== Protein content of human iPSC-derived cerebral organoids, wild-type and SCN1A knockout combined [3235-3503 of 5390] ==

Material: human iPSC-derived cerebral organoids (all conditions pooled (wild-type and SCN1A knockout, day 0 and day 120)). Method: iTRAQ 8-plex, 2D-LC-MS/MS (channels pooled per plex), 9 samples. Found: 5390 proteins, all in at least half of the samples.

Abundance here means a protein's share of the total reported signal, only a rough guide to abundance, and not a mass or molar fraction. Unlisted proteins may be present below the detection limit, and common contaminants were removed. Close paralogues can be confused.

3235. DAAM1 (Disheveled-associated activator of morphogenesis 1): 10 ppm
3236. WDR48 (WD repeat-containing protein 48): 10 ppm
3237. VWA8 (von Willebrand factor A domain-containing protein 8): 10 ppm
3238. SPAG7 (Sperm-associated antigen 7): 10 ppm, seen in 8 of 9
3239. PRODH (Proline dehydrogenase 1, mitochondrial): 10 ppm, seen in 7 of 9
3240. FAM169A (Soluble lamin-associated protein of 75 kDa): 10 ppm
3241. PAK1IP1 (p21-activated protein kinase-interacting protein 1): 10 ppm
3242. ASL (Argininosuccinate lyase): 10 ppm, seen in 8 of 9
3243. H1-0 (Histone H1.0): 10 ppm, seen in 8 of 9
3244. CCDC134 (Coiled-coil domain-containing protein 134): 10 ppm
3245. ABHD6 (Monoacylglycerol lipase ABHD6): 10 ppm
3246. THEM6 (Protein THEM6): 10 ppm, seen in 8 of 9
3247. MINPP1 (Multiple inositol polyphosphate phosphatase 1): 9.9 ppm
3248. TOR1A (Torsin-1A): 9.9 ppm
3249. HPCA (Neuron-specific calcium-binding protein hippocalcin): 9.9 ppm
3250. CENPVL2/CENPVL1/CENPVL3 (Centromere protein V-like protein 2): 9.9 ppm, seen in 6 of 9
3251. FAM177A1 (Protein FAM177A1): 9.9 ppm
3252. CNOT9 (CCR4-NOT transcription complex subunit 9): 9.9 ppm
3253. WDR26 (WD repeat-containing protein 26): 9.9 ppm
3254. PTBP3 (Polypyrimidine tract-binding protein 3): 9.9 ppm
3255. SAP30BP (SAP30-binding protein): 9.9 ppm
3256. GALM (Galactose mutarotase): 9.9 ppm, seen in 8 of 9
3257. PIPOX (Peroxisomal sarcosine oxidase): 9.9 ppm, seen in 8 of 9
3258. PRIM1 (DNA primase small subunit): 9.8 ppm
3259. BIRC6 (Dual E2 ubiquitin-conjugating enzyme/E3 ubiquitin-protein ligase BIRC6): 9.8 ppm
3260. DIRAS2 (GTP-binding protein Di-Ras2): 9.8 ppm
3261. CHLSN (Protein cholesin): 9.8 ppm
3262. LAMA5 (Laminin subunit alpha-5): 9.8 ppm, seen in 8 of 9
3263. TSPAN6 (Tetraspanin-6): 9.8 ppm, seen in 8 of 9
3264. RBM47 (RNA-binding protein 47): 9.8 ppm
3265. TMEM263 (Transmembrane protein 263): 9.8 ppm, seen in 8 of 9
3266. ARMC10 (Armadillo repeat-containing protein 10): 9.8 ppm
3267. CD276 (CD276 antigen): 9.8 ppm, seen in 8 of 9
3268. RBBP9 (Serine hydrolase RBBP9): 9.8 ppm
3269. KRR1 (KRR1 small subunit processome component homolog): 9.7 ppm
3270. GPRIN3 (G protein-regulated inducer of neurite outgrowth 3): 9.7 ppm
3271. FAH (Fumarylacetoacetase): 9.7 ppm
3272. ABHD16A (Phosphatidylserine lipase ABHD16A): 9.7 ppm
3273. FMR1 (Fragile X messenger ribonucleoprotein 1): 9.7 ppm
3274. HLA-C (HLA class I histocompatibility antigen, C alpha chain): 9.7 ppm
3275. CHTOP (Chromatin target of PRMT1 protein): 9.7 ppm
3276. ACSL1 (Long-chain-fatty-acid--CoA ligase 1): 9.7 ppm
3277. ITFG1 (T-cell immunomodulatory protein): 9.7 ppm
3278. POU2F1/POU2F3/POU2F2 (POU domain, class 2, transcription factor 1): 9.7 ppm
3279. SYNGR1 (Synaptogyrin-1): 9.7 ppm, seen in 7 of 9
3280. MANBA (Beta-mannosidase): 9.6 ppm, seen in 8 of 9
3281. MARK3 (MAP/microtubule affinity-regulating kinase 3): 9.6 ppm, seen in 8 of 9
3282. TXNDC9 (Thioredoxin domain-containing protein 9): 9.6 ppm, seen in 8 of 9
3283. ELP3 (Elongator complex protein 3): 9.6 ppm
3284. DYNC1I1 (Cytoplasmic dynein 1 intermediate chain 1): 9.6 ppm
3285. DLG1 (Disks large homolog 1): 9.6 ppm
3286. DCTN5 (Dynactin subunit 5): 9.6 ppm, seen in 5 of 9
3287. SNCG (Gamma-synuclein): 9.6 ppm, seen in 8 of 9
3288. RAB2B (Ras-related protein Rab-2B): 9.6 ppm, seen in 8 of 9
3289. PI15 (Peptidase inhibitor 15): 9.6 ppm, seen in 6 of 9
3290. MOSPD2 (Motile sperm domain-containing protein 2): 9.6 ppm
3291. POLR3G (DNA-directed RNA polymerase III subunit RPC7): 9.6 ppm
3292. PPOX (Protoporphyrinogen oxidase): 9.5 ppm, seen in 8 of 9
3293. FIBP (Acidic fibroblast growth factor intracellular-binding protein): 9.5 ppm
3294. PDK3 ([Pyruvate dehydrogenase (acetyl-transferring)] kinase isozyme 3, mitochondrial): 9.5 ppm
3295. NSA2 (Ribosome biogenesis protein NSA2 homolog): 9.5 ppm
3296. PIK3R4 (Phosphoinositide 3-kinase regulatory subunit 4): 9.5 ppm
3297. IGFBP2 (Insulin-like growth factor-binding protein 2): 9.5 ppm
3298. TPBG (Trophoblast glycoprotein): 9.5 ppm
3299. BPTF (Nucleosome-remodeling factor subunit BPTF): 9.5 ppm
3300. SCYL1 (N-terminal kinase-like protein): 9.4 ppm
3301. SGSH (N-sulphoglucosamine sulphohydrolase): 9.4 ppm, seen in 6 of 9
3302. BRAP (BRCA1-associated protein): 9.4 ppm
3303. DDX10 (Probable ATP-dependent RNA helicase DDX10): 9.4 ppm
3304. UCK2 (Uridine-cytidine kinase 2): 9.4 ppm
3305. TAOK1 (Serine/threonine-protein kinase TAO1): 9.3 ppm
3306. FHL2 (Four and a half LIM domains protein 2): 9.3 ppm
3307. NDUFB8 (NADH dehydrogenase [ubiquinone] 1 beta subcomplex subunit 8, mitochondrial): 9.3 ppm
3308. INPP4A (Inositol polyphosphate-4-phosphatase type I A): 9.3 ppm
3309. SERPINE2 (Glia-derived nexin): 9.3 ppm
3310. RTN4 (Reticulon): 9.3 ppm
3311. SNX4 (Sorting nexin-4): 9.3 ppm
3312. BABAM1 (BRISC and BRCA1-A complex member 1): 9.3 ppm
3313. ESRP1 (Epithelial splicing regulatory protein 1): 9.3 ppm
3314. BROX (BRO1 domain-containing protein BROX): 9.3 ppm, seen in 8 of 9
3315. FSTL1 (Follistatin-related protein 1): 9.3 ppm
3316. KPNA1 (Importin subunit alpha-5): 9.3 ppm
3317. COX20 (Cytochrome c oxidase assembly protein COX20, mitochondrial): 9.3 ppm
3318. THOC7 (THO complex subunit 7): 9.3 ppm
3319. SOX2/SOX21/SOX1 (Transcription factor SOX-2): 9.3 ppm
3320. DDI2 (Protein DDI1 homolog 2): 9.3 ppm
3321. VPS8 (Vacuolar protein sorting-associated protein 8 homolog): 9.3 ppm
3322. APBB1 (Amyloid beta precursor protein binding family B member 1): 9.2 ppm
3323. ATP1B2 (Sodium/potassium-transporting ATPase subunit beta-2): 9.2 ppm, seen in 7 of 9
3324. STK4 (Serine/threonine-protein kinase 4): 9.2 ppm
3325. MIPEP (Mitochondrial intermediate peptidase): 9.2 ppm
3326. SCAI (Protein SCAI): 9.2 ppm
3327. COMMD9 (COMM domain-containing protein 9): 9.2 ppm
3328. BORCS7 (BLOC-1-related complex subunit 7): 9.2 ppm, seen in 8 of 9
3329. HPCAL4 (Hippocalcin-like protein 4): 9.2 ppm
3330. GSKIP (GSK3B-interacting protein): 9.1 ppm
3331. SPECC1L (Cytospin-A): 9.1 ppm
3332. CARS2 (Probable cysteine--tRNA ligase, mitochondrial): 9.1 ppm
3333. DPF2 (Zinc finger protein ubi-d4): 9.1 ppm
3334. CAST (Calpastatin): 9.1 ppm, seen in 8 of 9
3335. PPP2R5C (Serine/threonine-protein phosphatase 2A 56 kDa regulatory subunit gamma isoform): 9.1 ppm
3336. FHL3 (Four and a half LIM domains protein 3): 9.1 ppm
3337. CNOT3 (CCR4-NOT transcription complex subunit 3): 9.1 ppm, seen in 8 of 9
3338. GTF3C5 (General transcription factor 3C polypeptide 5): 9 ppm
3339. SYNM (Synemin): 9 ppm
3340. POLE3 (DNA polymerase epsilon subunit 3): 9 ppm
3341. TMED5 (Transmembrane emp24 domain-containing protein 5): 9 ppm
3342. POLR2D (DNA-directed RNA polymerase II subunit RPB4): 9 ppm
3343. GTF2E2 (Transcription initiation factor IIE subunit beta): 9 ppm, seen in 8 of 9
3344. PTGIS (Prostacyclin synthase): 9 ppm, seen in 8 of 9
3345. UBXN6 (UBX domain-containing protein 6): 9 ppm
3346. ABCB6 (ATP-binding cassette sub-family B member 6): 8.9 ppm, seen in 8 of 9
3347. CNOT7 (CCR4-NOT transcription complex subunit 7): 8.9 ppm
3348. DOCK3 (Dedicator of cytokinesis protein 3): 8.9 ppm, seen in 8 of 9
3349. CRYZL1 (Quinone oxidoreductase-like protein 1): 8.9 ppm, seen in 8 of 9
3350. PSME4 (Proteasome activator complex subunit 4): 8.9 ppm
3351. AAMDC (Mth938 domain-containing protein): 8.9 ppm, seen in 5 of 9
3352. SLC4A8 (Electroneutral sodium bicarbonate exchanger 1): 8.9 ppm
3353. TMEM167A (Protein kish-A): 8.8 ppm, seen in 8 of 9
3354. ARFIP2 (Arfaptin-2): 8.8 ppm
3355. IGFBP5 (Insulin-like growth factor-binding protein 5): 8.8 ppm
3356. LYRM7 (Complex III assembly factor LYRM7): 8.8 ppm
3357. SSU72 (RNA polymerase II subunit A C-terminal domain phosphatase SSU72): 8.8 ppm
3358. GMPPB (Mannose-1-phosphate guanylyltransferase catalytic subunit beta): 8.8 ppm
3359. GAN (Gigaxonin): 8.8 ppm
3360. NOP53 (Ribosome biogenesis protein NOP53): 8.8 ppm, seen in 8 of 9
3361. SRCIN1 (SRC kinase signaling inhibitor 1): 8.8 ppm, seen in 8 of 9
3362. LTN1 (E3 ubiquitin-protein ligase listerin): 8.8 ppm
3363. PKN1 (Serine/threonine-protein kinase N1): 8.8 ppm
3364. PPM1E (Protein phosphatase 1E): 8.8 ppm
3365. DLGAP5 (Disks large-associated protein 5): 8.8 ppm
3366. EIF2AK4 (eIF-2-alpha kinase GCN2): 8.8 ppm
3367. LARP4 (La-related protein 4): 8.8 ppm, seen in 8 of 9
3368. TP53I11 (Tumor protein p53-inducible protein 11): 8.8 ppm, seen in 7 of 9
3369. CERS2 (Ceramide synthase 2): 8.8 ppm, seen in 8 of 9
3370. CLPB (Mitochondrial disaggregase): 8.7 ppm
3371. PRXL2B (Prostamide/prostaglandin F synthase): 8.7 ppm
3372. TRIP6 (Thyroid receptor-interacting protein 6): 8.7 ppm
3373. SYT7 (Synaptotagmin-7): 8.7 ppm
3374. ZNF532 (Zinc finger protein 532): 8.7 ppm
3375. LDB1 (LIM domain-binding protein 1): 8.7 ppm
3376. HDHD3 (Haloacid dehalogenase-like hydrolase domain-containing protein 3): 8.7 ppm
3377. PAIP2 (Polyadenylate-binding protein-interacting protein 2): 8.7 ppm
3378. MTRES1 (Mitochondrial transcription rescue factor 1): 8.7 ppm, seen in 8 of 9
3379. YIPF5 (Protein YIPF5): 8.7 ppm, seen in 6 of 9
3380. SDF2L1 (Stromal cell-derived factor 2-like protein 1): 8.7 ppm, seen in 7 of 9
3381. PCYT2 (Ethanolamine-phosphate cytidylyltransferase): 8.7 ppm
3382. CDC16 (Cell division cycle protein 16 homolog): 8.7 ppm
3383. CWC22 (Pre-mRNA-splicing factor CWC22 homolog): 8.7 ppm
3384. MED15 (Mediator of RNA polymerase II transcription subunit 15): 8.6 ppm
3385. UBE4B (Ubiquitin conjugation factor E4 B): 8.6 ppm
3386. MIOS (GATOR2 complex protein MIOS): 8.6 ppm
3387. MPRIP (Myosin phosphatase Rho-interacting protein): 8.6 ppm
3388. ZNRD2 (Protein ZNRD2): 8.6 ppm
3389. CRNKL1 (Crooked neck-like protein 1): 8.6 ppm
3390. GCLC (Glutamate--cysteine ligase catalytic subunit): 8.6 ppm
3391. BOD1L1 (Biorientation of chromosomes in cell division protein 1-like 1): 8.6 ppm, seen in 8 of 9
3392. VPS25 (Vacuolar protein-sorting-associated protein 25): 8.6 ppm
3393. ERG28 (Ergosterol biosynthetic protein 28 homolog): 8.6 ppm
3394. CDC123 (Translation initiation factor eIF2 assembly protein): 8.5 ppm
3395. ANAPC1 (Anaphase-promoting complex subunit 1): 8.5 ppm, seen in 8 of 9
3396. SLC38A1 (Sodium-coupled neutral amino acid symporter 1): 8.5 ppm, seen in 7 of 9
3397. PSMF1 (Proteasome inhibitor PI31 subunit): 8.5 ppm
3398. SLC27A3 (Long-chain fatty acid transport protein 3): 8.5 ppm, seen in 8 of 9
3399. SPG7 (Mitochondrial inner membrane m-AAA protease component paraplegin): 8.5 ppm
3400. ANO10 (Anoctamin-10): 8.5 ppm
3401. DDR1 (Epithelial discoidin domain-containing receptor 1): 8.5 ppm
3402. MAPK8IP3 (C-Jun-amino-terminal kinase-interacting protein 3): 8.5 ppm
3403. SCLY (Selenocysteine lyase): 8.5 ppm
3404. ACTR3B (Actin-related protein 3B): 8.5 ppm
3405. ATRX (Transcriptional regulator ATRX): 8.5 ppm
3406. OGFR (Opioid growth factor receptor): 8.5 ppm
3407. RFK (Riboflavin kinase): 8.5 ppm
3408. MAP7D1 (MAP7 domain-containing protein 1): 8.5 ppm
3409. ELAVL3 (ELAV-like protein 3): 8.5 ppm
3410. DGLUCY (D-glutamate cyclase, mitochondrial): 8.5 ppm
3411. TMED1 (Transmembrane emp24 domain-containing protein 1): 8.5 ppm
3412. RBM19 (Probable RNA-binding protein 19): 8.4 ppm
3413. NOTCH2 (Neurogenic locus notch homolog protein 2): 8.4 ppm, seen in 6 of 9
3414. GABRB3 (Gamma-aminobutyric acid receptor subunit beta-3): 8.4 ppm
3415. NIBAN2 (Protein Niban 2): 8.4 ppm
3416. PRMT3 (Protein arginine N-methyltransferase 3): 8.4 ppm
3417. SUN1 (SUN domain-containing protein 1): 8.4 ppm
3418. MECR (Enoyl-[acyl-carrier-protein] reductase, mitochondrial): 8.4 ppm, seen in 7 of 9
3419. GPKOW (G-patch domain and KOW motifs-containing protein): 8.4 ppm
3420. MIS18A (Protein Mis18-alpha): 8.4 ppm, seen in 8 of 9
3421. MRPS21 (Small ribosomal subunit protein bS21m): 8.4 ppm
3422. TNR (Tenascin-R): 8.4 ppm
3423. DHRS7B (Dehydrogenase/reductase SDR family member 7B): 8.4 ppm
3424. RETREG3 (Reticulophagy regulator 3): 8.3 ppm
3425. ASPM (Abnormal spindle-like microcephaly-associated protein): 8.3 ppm, seen in 6 of 9
3426. TPPP (Tubulin polymerization-promoting protein): 8.3 ppm
3427. LRRC8A (Volume-regulated anion channel subunit LRRC8A): 8.3 ppm
3428. TRMT6 (tRNA (adenine(58)-N(1))-methyltransferase non-catalytic subunit TRM6): 8.3 ppm
3429. AGO1 (Protein argonaute-1): 8.3 ppm
3430. PPAN (Suppressor of SWI4 1 homolog): 8.3 ppm
3431. BCAN (Brevican core protein): 8.3 ppm, seen in 8 of 9
3432. SLC39A10 (Zinc transporter ZIP10): 8.3 ppm
3433. HPF1 (Histone PARylation factor 1): 8.2 ppm
3434. SCFD2 (Sec1 family domain-containing protein 2): 8.2 ppm
3435. SPRYD4 (SPRY domain-containing protein 4): 8.2 ppm
3436. COMMD3-BMI1 (Polycomb complex protein BMI-1): 8.2 ppm
3437. SACS (Sacsin): 8.2 ppm
3438. EML1 (Echinoderm microtubule-associated protein-like 1): 8.2 ppm
3439. CAMK1D (Calcium/calmodulin-dependent protein kinase type 1D): 8.2 ppm
3440. PCP4 (Calmodulin regulator protein PCP4): 8.2 ppm, seen in 7 of 9
3441. SORBS1 (Sorbin and SH3 domain-containing protein 1): 8.2 ppm
3442. NFYC (Nuclear transcription factor Y subunit gamma): 8.2 ppm
3443. CPS1 (Carbamoyl-phosphate synthase [ammonia], mitochondrial): 8.2 ppm
3444. CTBS (Di-N-acetylchitobiase): 8.1 ppm, seen in 6 of 9
3445. CRYM (Ketimine reductase mu-crystallin): 8.1 ppm
3446. PURA (Transcriptional activator protein Pur-alpha): 8.1 ppm
3447. TFIP11 (Tuftelin-interacting protein 11): 8.1 ppm
3448. VMP1 (Vacuole membrane protein 1): 8.1 ppm, seen in 8 of 9
3449. CDC23 (Cell division cycle protein 23 homolog): 8.1 ppm
3450. CLN5 (Bis(monoacylglycero)phosphate synthase CLN5): 8.1 ppm
3451. CNOT11 (CCR4-NOT transcription complex subunit 11): 8.1 ppm, seen in 8 of 9
3452. NDUFA3 (NADH dehydrogenase [ubiquinone] 1 alpha subcomplex subunit 3): 8.1 ppm
3453. COX17 (Cytochrome c oxidase copper chaperone): 8 ppm, seen in 6 of 9
3454. TBCC (Tubulin-specific chaperone C): 8 ppm, seen in 8 of 9
3455. L1RE1 (LINE-1 retrotransposable element ORF1 protein): 8 ppm
3456. LACTB (Serine beta-lactamase-like protein LACTB, mitochondrial): 8 ppm
3457. VPS52 (Vacuolar protein sorting-associated protein 52 homolog): 8 ppm
3458. MPP2 (MAGUK p55 subfamily member 2): 8 ppm
3459. RASA1 (Ras GTPase-activating protein 1): 8 ppm, seen in 8 of 9
3460. CCDC25 (Coiled-coil domain-containing protein 25): 8 ppm
3461. LEO1 (RNA polymerase-associated protein LEO1): 8 ppm, seen in 8 of 9
3462. F8A1 (40-kDa huntingtin-associated protein): 8 ppm
3463. DHFR (Dihydrofolate reductase): 8 ppm, seen in 8 of 9
3464. NTRK2 (BDNF/NT-3 growth factors receptor): 8 ppm
3465. GINS2 (DNA replication complex GINS protein PSF2): 8 ppm
3466. WDR45 (WD repeat domain phosphoinositide-interacting protein 4): 8 ppm, seen in 8 of 9
3467. DHX57 (Putative ATP-dependent RNA helicase DHX57): 7.9 ppm, seen in 8 of 9
3468. HIF1AN (Hypoxia-inducible factor 1-alpha inhibitor): 7.9 ppm
3469. UBE3C (Ubiquitin-protein ligase E3C): 7.9 ppm, seen in 7 of 9
3470. UBE2H (Ubiquitin-conjugating enzyme E2 H): 7.9 ppm
3471. R3HDM1 (R3H domain-containing protein 1): 7.9 ppm
3472. SAMD4B (Protein Smaug homolog 2): 7.9 ppm
3473. DNAAF10 (Dynein axonemal assembly factor 10): 7.9 ppm
3474. KRT7 (Keratin, type II cytoskeletal 7): 7.9 ppm
3475. TMEM109 (Voltage-gated monoatomic cation channel TMEM109): 7.9 ppm, seen in 5 of 9
3476. ADGRL3 (Latrophilin-3): 7.9 ppm
3477. SLC7A8 (Large neutral amino acids transporter small subunit 2): 7.8 ppm, seen in 8 of 9
3478. PPHLN1 (Periphilin-1): 7.8 ppm
3479. YJU2 (Splicing factor YJU2): 7.8 ppm
3480. LIMS1 (LIM and senescent cell antigen-like-containing domain protein 1): 7.8 ppm
3481. MTTP (Microsomal triglyceride transfer protein large subunit): 7.8 ppm
3482. DLK1 (Protein delta homolog 1): 7.8 ppm
3483. ARMCX2 (Armadillo repeat-containing X-linked protein 2): 7.8 ppm, seen in 8 of 9
3484. EIF1AD (Probable RNA-binding protein EIF1AD): 7.8 ppm
3485. DIMT1 (Dimethyladenosine transferase): 7.8 ppm
3486. FASTKD5 (FAST kinase domain-containing protein 5, mitochondrial): 7.8 ppm
3487. CD55 (Complement decay-accelerating factor): 7.7 ppm, seen in 6 of 9
3488. ORC4 (Origin recognition complex subunit 4): 7.7 ppm
3489. SCYL2 (SCY1-like protein 2): 7.7 ppm
3490. ANKS1A (Ankyrin repeat and SAM domain-containing protein 1A): 7.7 ppm
3491. MBLAC2 (Acyl-coenzyme A thioesterase MBLAC2): 7.7 ppm
3492. ANAPC7 (Anaphase-promoting complex subunit 7): 7.7 ppm
3493. SLC30A9 (Proton-coupled zinc antiporter SLC30A9, mitochondrial): 7.7 ppm
3494. GATAD2B (Transcriptional repressor p66-beta): 7.7 ppm, seen in 7 of 9
3495. FOXRED1 (FAD-dependent oxidoreductase domain-containing protein 1): 7.7 ppm
3496. SLC29A1 (Equilibrative nucleoside transporter 1): 7.7 ppm
3497. PIGK (GPI-anchor transamidase): 7.7 ppm, seen in 8 of 9
3498. PPWD1 (Peptidylprolyl isomerase domain and WD repeat-containing protein 1): 7.7 ppm
3499. CHD1 (Chromodomain-helicase-DNA-binding protein 1): 7.7 ppm
3500. C19orf25 (UPF0449 protein C19orf25): 7.7 ppm
3501. SLC22A17 (Solute carrier family 22 member 17): 7.7 ppm, seen in 8 of 9
3502. ALG5 (Dolichyl-phosphate beta-glucosyltransferase): 7.6 ppm
3503. WAPL (Wings apart-like protein homolog): 7.6 ppm